== Ncoa3 (Nuclear receptor coactivator), Rattus norvegicus [F1M8E5] ==

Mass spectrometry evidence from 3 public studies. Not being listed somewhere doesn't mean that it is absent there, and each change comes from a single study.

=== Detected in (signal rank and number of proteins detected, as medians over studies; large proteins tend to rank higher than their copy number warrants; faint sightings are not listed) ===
- heart primordium — rank 4200 of 7200 (1 study)
- INS-1E cells — rank 5600 of 10000 (1 study)

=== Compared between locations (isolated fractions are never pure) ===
- Rattus norvegicus INS-1E cells; membrane fraction vs total lysate: 1.9-fold lower (n=3)

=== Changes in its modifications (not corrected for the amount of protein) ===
- S251 phosphorylation (Q9EPU2): differentiated rat L6 myotubes; hyperosmotic stress vs untreated: 2.2-fold higher (n=3)